## Arabidopsis thaliana OEP21A, Outer envelope pore protein 21A, chloroplastic

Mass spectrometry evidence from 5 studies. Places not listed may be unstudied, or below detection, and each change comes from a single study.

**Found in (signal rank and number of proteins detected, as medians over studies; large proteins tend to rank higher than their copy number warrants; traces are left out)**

• seed; no. 2900 of 7800 (1 study)
• whole plant; no. 4200 of 10000 (1 study)
• shoot; no. 2600 of 3700 (1 study)

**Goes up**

• seeds of Arabidopsis thaliana accession Cvi-0 vs seeds of Arabidopsis thaliana accession Col-0 | Cvi-0 vs Col-0, imbibed seeds, monosomal fraction | 4.6× (n=3)

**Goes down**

• Arabidopsis thaliana Col-0 plants | nitrogen starvation vs control with nitrogen | 2.6× (n=4)
• Arabidopsis thaliana plants | nitrogen starvation vs control with nitrogen, in atg5 knockout | 1.5× (n=4)